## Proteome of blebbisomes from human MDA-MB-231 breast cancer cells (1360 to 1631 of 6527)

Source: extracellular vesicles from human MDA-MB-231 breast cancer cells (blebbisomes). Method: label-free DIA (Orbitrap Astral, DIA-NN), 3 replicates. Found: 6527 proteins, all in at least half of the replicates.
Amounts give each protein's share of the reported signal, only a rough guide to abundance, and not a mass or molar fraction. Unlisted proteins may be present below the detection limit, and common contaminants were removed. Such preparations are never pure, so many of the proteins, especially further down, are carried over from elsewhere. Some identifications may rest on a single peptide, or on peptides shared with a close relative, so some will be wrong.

EFTUD2: 110 ppm, usual location: nucleus; ANLN: 110 ppm, usual location: nucleus and cytoplasm; ABCF1: 110 ppm, usual location: cytoplasm and nucleus; EPS15: 110 ppm, usual location: cytoplasm and cell membrane; TM9SF1: 110 ppm, usual location: lysosome and cytoplasmic vesicle; HGSNAT: 110 ppm, usual location: lysosome; DNM2: 110 ppm, usual location: cytoplasm and cytoskeleton; ERGIC3: 110 ppm, usual location: endoplasmic reticulum and Golgi.
WARS1: 110 ppm, usual location: cytoplasm; GOLM1: 110 ppm, usual location: Golgi; CCDC51: 110 ppm, usual location: mitochondrion; GNG12: 110 ppm, usual location: cell membrane; PIGK: 110 ppm, usual location: endoplasmic reticulum; ETFDH: 110 ppm, usual location: mitochondrion; RMDN1: 110 ppm, usual location: cytoplasm and cytoskeleton; PTPRA: 110 ppm, usual location: cell membrane and cell junction.
CHIC2: 110 ppm, usual location: cell membrane and cytoplasmic vesicle; PSMD4: 110 ppm; FARSB: 110 ppm, usual location: cytoplasm; NCKAP1: 110 ppm, usual location: cell membrane and cell projection; GNS: 110 ppm, usual location: lysosome; SLC37A4: 110 ppm, usual location: endoplasmic reticulum; TMX2: 110 ppm, usual location: endoplasmic reticulum and mitochondrion; SGTA: 110 ppm, usual location: cytoplasm and nucleus.
DNAJB11: 110 ppm, usual location: endoplasmic reticulum; CNNM3: 110 ppm, usual location: cell membrane; ERLEC1: 110 ppm, usual location: endoplasmic reticulum; ITGB1BP1: 110 ppm, usual location: nucleus and cytoplasm; RPS19: 110 ppm, usual location: cytoplasm and nucleus; DARS2: 100 ppm, usual location: mitochondrion; MRPL9: 100 ppm, usual location: mitochondrion; VAC14: 100 ppm, usual location: endosome membrane and microsome membrane.
LAMTOR1: 100 ppm, usual location: lysosome and late endosome membrane; LARS2: 100 ppm, usual location: mitochondrion; NPC2: 100 ppm, usual location: secreted and endoplasmic reticulum; CARD19: 100 ppm, usual location: nucleus and endoplasmic reticulum; TSPAN14: 100 ppm, usual location: cell membrane; PIGU: 100 ppm, usual location: endoplasmic reticulum; CLPX: 100 ppm, usual location: mitochondrion; MYH10: 100 ppm, usual location: cell projection and lamellipodium.
SORCS2: 100 ppm, usual location: cell membrane and cell projection; STX8: 100 ppm, usual location: membrane; GADD45GIP1: 100 ppm, usual location: mitochondrion and nucleus; CTDSPL: 100 ppm, usual location: nucleus; EARS2: 100 ppm, usual location: mitochondrion; TPBG: 100 ppm, usual location: cell membrane; MANF: 100 ppm, usual location: secreted and endoplasmic reticulum; SHCBP1: 100 ppm, usual location: midbody and cytoplasm.
PIP4P2: 100 ppm, usual location: late endosome membrane and lysosome; ARHGDIB: 100 ppm, usual location: cytoplasm and cytosol; RAB34: 100 ppm, usual location: cytoplasm and Golgi; TFB1M: 100 ppm, usual location: mitochondrion; MAT2A: 100 ppm; CAPRIN1: 100 ppm, usual location: cytoplasm and cytoplasmic ribonucleoprotein granule; GSS: 100 ppm; CSF2RA: 100 ppm, usual location: cell membrane and secreted.
AP1M1: 100 ppm, usual location: Golgi and cytoplasmic vesicle; ACTR10: 100 ppm, usual location: cytoplasm and cytoskeleton; STAT1: 100 ppm, usual location: cytoplasm and nucleus; MYH11: 100 ppm, detected in 2 of 3, usual location: melanosome; RIC8A: 100 ppm, usual location: cytoplasm and cell cortex; NDRG3: 100 ppm; ILF2: 100 ppm, usual location: nucleus and nucleolus; PARVA: 100 ppm, usual location: cell junction and focal adhesion.
DMAC2: 100 ppm, usual location: mitochondrion; ACOT7: 100 ppm, usual location: cytoplasm and cytosol; MRM3: 100 ppm, usual location: mitochondrion; TMEM92: 100 ppm, usual location: membrane; FUNDC2: 100 ppm, usual location: mitochondrion and nucleus; CYSTM1: 100 ppm, usual location: membrane; PGM1: 100 ppm, usual location: cytoplasm; NSF: 100 ppm, usual location: cytoplasm.
RANGAP1: 100 ppm, usual location: cytoplasm and nucleus; POLRMT: 100 ppm, usual location: mitochondrion; PACSIN2: 100 ppm, usual location: cytoplasm and cytoskeleton; ATXN10: 100 ppm, usual location: cytoplasm and perinuclear region; WDR77: 100 ppm, usual location: nucleus and cytoplasm; JUP: 100 ppm, usual location: cell junction and adherens junction; CLPP: 100 ppm, usual location: mitochondrion; IPO4: 100 ppm, usual location: cytoplasm and nucleus.
ADPGK: 100 ppm, usual location: secreted; FDFT1: 100 ppm, usual location: endoplasmic reticulum; TSPAN6: 100 ppm, usual location: membrane; GBF1: 100 ppm, usual location: Golgi and endoplasmic reticulum; MRPS6: 100 ppm, usual location: mitochondrion; AGPS: 100 ppm, usual location: peroxisome; EIF4G2: 100 ppm; TKT: 99 ppm.
P3H1: 99 ppm, usual location: endoplasmic reticulum and secreted; SYS1: 99 ppm, usual location: Golgi; MT-ND5: 99 ppm, usual location: mitochondrion; CORO1C: 99 ppm, usual location: cell membrane and cell projection; SERPINB1: 99 ppm, usual location: secreted and cytoplasm; ENPP1: 99 ppm, usual location: cell membrane and basolateral cell membrane; MAP2K2: 99 ppm, usual location: cytoplasm and membrane; SNRPD3: 98 ppm, usual location: cytoplasm and cytosol.
SLC2A6: 98 ppm, usual location: lysosome; UQCC5: 98 ppm, usual location: mitochondrion; AKR1C3: 98 ppm, usual location: cytoplasm; TARS2: 98 ppm, usual location: mitochondrion; PSPH: 98 ppm, usual location: cytoplasm and cytosol; PSMB5: 98 ppm, usual location: cytoplasm and nucleus; SLC12A4: 97 ppm, usual location: cell membrane; BUB3: 97 ppm, usual location: nucleus and chromosome.
FASTKD2: 97 ppm, usual location: mitochondrion; OXSR1: 97 ppm, usual location: cytoplasm; YARS1: 97 ppm, usual location: cytoplasm and nucleus; MAP1B: 97 ppm, usual location: cytoplasm and cytoskeleton; SRXN1: 97 ppm, usual location: cytoplasm; NDUFB6: 97 ppm, usual location: mitochondrion; FKBP4: 97 ppm, usual location: cytoplasm and cytosol; DPP3: 97 ppm, usual location: cytoplasm and cytosol.
AP3D1: 97 ppm, usual location: cytoplasm and Golgi; NUDC: 96 ppm, usual location: cytoplasm and cytoskeleton; STXBP3: 96 ppm, usual location: cytoplasm and cytosol; RILPL1: 96 ppm, usual location: cytoplasm and cytosol; NEDD4L: 96 ppm, usual location: cytoplasm and Golgi; SGPP1: 96 ppm, usual location: endoplasmic reticulum and cell membrane; GAPVD1: 96 ppm, usual location: membrane and endosome; SSRP1: 96 ppm, usual location: nucleus and nucleolus.
SLC30A9: 96 ppm, usual location: mitochondrion and nucleus; SNRPD2: 96 ppm, usual location: cytoplasm and cytosol; NUP88: 95 ppm, usual location: nucleus and nuclear pore complex; ARHGEF1: 95 ppm, usual location: cytoplasm and membrane; S100A13: 95 ppm, usual location: cytoplasm and secreted; TUSC3: 95 ppm, usual location: endoplasmic reticulum; SEC24C: 95 ppm, usual location: cytoplasmic vesicle and copii-coated vesicle membrane; SFXN4: 95 ppm, usual location: mitochondrion.
BNIP3: 95 ppm, usual location: mitochondrion; SLC35A2: 95 ppm, usual location: endoplasmic reticulum and Golgi; CAT: 95 ppm, usual location: peroxisome; RAB21: 95 ppm, usual location: endoplasmic reticulum and Golgi; PDHX: 95 ppm, usual location: mitochondrion; TNFRSF12A: 95 ppm, usual location: membrane; NDUFA6: 95 ppm, usual location: mitochondrion; TMEM179B: 94 ppm, usual location: membrane.
CARS1: 94 ppm, usual location: cytoplasm; EHD4: 94 ppm, usual location: early endosome membrane and recycling endosome membrane; STRAP: 94 ppm, usual location: cytoplasm and nucleus; SEPTIN7: 94 ppm, usual location: cytoplasm and chromosome; HSDL1: 94 ppm, usual location: mitochondrion; MTX3: 94 ppm, usual location: mitochondrion; ITCH: 94 ppm, usual location: cell membrane and cytoplasm; CUL1: 94 ppm.
HIBCH: 94 ppm, usual location: mitochondrion; TJP2: 94 ppm, usual location: cell junction and adherens junction; OSBPL3: 94 ppm, usual location: endoplasmic reticulum and cytoplasm; AK1: 94 ppm, usual location: cytoplasm; MTPN: 94 ppm, usual location: cytoplasm and nucleus; CDC23: 94 ppm; GNAO1: 93 ppm, usual location: cell membrane and membrane; ATP5MJ: 93 ppm, usual location: mitochondrion.
DOCK5: 93 ppm, usual location: cytoplasm and cell membrane; MCCC2: 93 ppm, usual location: mitochondrion; PSMC6: 93 ppm, usual location: cytoplasm and nucleus; SEL1L: 93 ppm, usual location: endoplasmic reticulum; SMC1A: 93 ppm, usual location: nucleus and chromosome; RPS28: 93 ppm, usual location: cytoplasm and cytosol; VKORC1: 93 ppm, usual location: endoplasmic reticulum; CCAR2: 93 ppm, usual location: nucleus and cytoplasm.
MFSD8: 93 ppm, usual location: endosome membrane and lysosome; VMA21: 93 ppm, usual location: endoplasmic reticulum and cytoplasmic vesicle; GRHPR: 93 ppm; CLGN: 93 ppm, usual location: endoplasmic reticulum; RPL26: 93 ppm, usual location: cytoplasm; TXNDC17: 92 ppm, usual location: cytoplasm; ATP6V1A: 92 ppm, usual location: cytoplasm and cytosol; HSD17B4: 92 ppm, usual location: peroxisome.
EIF4A3: 92 ppm, usual location: nucleus and cytoplasm; UBE2L3: 91 ppm, usual location: nucleus and cytoplasm; SRPRA: 91 ppm, usual location: endoplasmic reticulum; TTC1: 91 ppm; KIDINS220: 91 ppm, usual location: membrane and late endosome; HNRNPDL: 91 ppm, usual location: nucleus and cytoplasm; CALCOCO2: 91 ppm, usual location: cytoplasm and perinuclear region; ESD: 91 ppm, usual location: cytoplasm and cytoplasmic vesicle.
GINM1: 91 ppm, usual location: membrane; QSOX1: 91 ppm, usual location: Golgi and secreted; NOTCH2: 91 ppm, usual location: cell membrane and nucleus; AKR7A2: 91 ppm, usual location: mitochondrion and Golgi; OGFR: 91 ppm, usual location: cytoplasm and nucleus; FBP2: 90 ppm, usual location: cell junction and cytoplasm; SLC35F2: 90 ppm, usual location: membrane; EXOC4: 90 ppm, usual location: midbody and midbody ring.
FARSA: 90 ppm, usual location: cytoplasm; BLVRA: 90 ppm, usual location: cytoplasm and cytosol; DNAJB6: 90 ppm, usual location: cytoplasm and perinuclear region; SNX9: 90 ppm, usual location: cytoplasmic vesicle membrane and cell membrane; PPP6C: 90 ppm, usual location: mitochondrion and cytoplasm; LIPA: 90 ppm, usual location: lysosome; TIMM13: 90 ppm, usual location: mitochondrion; GTPBP10: 90 ppm, usual location: nucleus and nucleolus.
MRPS15: 90 ppm, usual location: mitochondrion; SNAP23: 90 ppm, usual location: cell membrane and synapse; TELO2: 89 ppm, usual location: cytoplasm and membrane; BTN2A1: 89 ppm, usual location: membrane; COX5A: 89 ppm, usual location: mitochondrion; ULBP2: 89 ppm, usual location: cell membrane and endoplasmic reticulum; PLA2G7: 89 ppm, usual location: secreted and extracellular space; AGPAT3: 89 ppm, usual location: endoplasmic reticulum and nucleus.
DNM1L: 89 ppm, usual location: cytoplasm and cytosol; RPL38: 89 ppm, usual location: cytoplasm; EI24: 89 ppm, usual location: nucleus and cytoplasm; FOXRED1: 89 ppm, usual location: mitochondrion; BZW2: 89 ppm, usual location: cytoplasm; KIF3A: 88 ppm, usual location: cytoplasm and cytoskeleton; PURA: 88 ppm, usual location: nucleus; PDP1: 88 ppm, usual location: mitochondrion.
UBE4A: 88 ppm, usual location: cytoplasm; NT5DC3: 88 ppm; MRPL28: 88 ppm, usual location: mitochondrion; TIMM17B: 88 ppm, usual location: mitochondrion; SCRIB: 88 ppm, usual location: cell membrane and cell junction; PARP1: 88 ppm, usual location: chromosome and nucleus; CRAT: 88 ppm, usual location: endoplasmic reticulum and peroxisome; EIF4H: 88 ppm, usual location: cytoplasm and perinuclear region.
SLC49A4: 88 ppm, usual location: lysosome; NAXE: 88 ppm, usual location: mitochondrion and secreted; LCLAT1: 87 ppm, usual location: endoplasmic reticulum; BCAM: 87 ppm, usual location: cell membrane; UMPS: 87 ppm; GSTM3: 87 ppm, usual location: cytoplasm; RPL35A: 87 ppm, usual location: cytoplasm; SDHD: 87 ppm, usual location: mitochondrion.
TRIM25: 87 ppm, usual location: cytoplasm and stress granule; OSBPL8: 87 ppm, usual location: endoplasmic reticulum and nucleus; RUFY1: 87 ppm, usual location: early endosome membrane; KCNN4: 87 ppm, usual location: cell membrane and cell projection; ABHD16A: 87 ppm, usual location: membrane; SRPK1: 87 ppm, usual location: cytoplasm and nucleus; COL1A1: 87 ppm, usual location: secreted and extracellular space; REEP5: 87 ppm, usual location: endoplasmic reticulum and sarcoplasmic reticulum membrane.
FAF2: 87 ppm, usual location: cytoplasm and lipid droplet; NFS1: 86 ppm, usual location: mitochondrion and cytoplasm; GOLGA3: 86 ppm, usual location: cytoplasm and Golgi; HNRNPH1: 86 ppm, usual location: nucleus and nucleoplasm; ROBO1: 86 ppm, usual location: cell membrane and cell projection; PFDN2: 86 ppm, usual location: nucleus and cytoplasm; LLGL1: 86 ppm, usual location: early endosome membrane and Golgi; AP1G1: 86 ppm, usual location: Golgi and cytoplasmic vesicle.
PPAT: 86 ppm; MRM1: 86 ppm, usual location: mitochondrion; HEBP1: 86 ppm, usual location: cytoplasm; SNRNP200: 86 ppm, usual location: nucleus; TUBG1: 86 ppm, usual location: cytoplasm and cytoskeleton; PANX1: 86 ppm, usual location: cell membrane and endoplasmic reticulum; MRPS18B: 86 ppm, usual location: mitochondrion; SARS2: 85 ppm, usual location: mitochondrion.
FKBP9: 85 ppm, usual location: endoplasmic reticulum; CPNE3: 85 ppm, usual location: nucleus and cytoplasm; TXNL1: 85 ppm, usual location: cytoplasm and nucleus; PARD3: 85 ppm, usual location: cytoplasm and endomembrane system; DHX15: 85 ppm, usual location: nucleus and nucleolus; MET: 85 ppm, usual location: membrane and secreted; PDLIM5: 85 ppm, usual location: postsynaptic density and presynapse; SERINC3: 85 ppm, usual location: cell membrane and Golgi.
GAS6: 85 ppm, usual location: secreted; PIP4P1: 85 ppm, usual location: late endosome membrane and lysosome; CCDC127: 85 ppm; NARS1: 85 ppm, usual location: cytoplasm; TIMMDC1: 84 ppm, usual location: mitochondrion; COPE: 84 ppm, usual location: cytoplasm and Golgi; OS9: 84 ppm, usual location: endoplasmic reticulum; IPO9: 84 ppm, usual location: cytoplasm and nucleus.
DOCK1: 84 ppm, usual location: cytoplasm and membrane; ABCD4: 84 ppm, usual location: endoplasmic reticulum and lysosome; TOR1A: 84 ppm, usual location: endoplasmic reticulum and nucleus; EIF5: 84 ppm, usual location: cytoplasm; ABHD12: 84 ppm, usual location: endoplasmic reticulum; CTPS1: 84 ppm, usual location: cytoplasm and cytosol; CDC37: 84 ppm, usual location: cytoplasm; NIPSNAP1: 84 ppm, usual location: mitochondrion.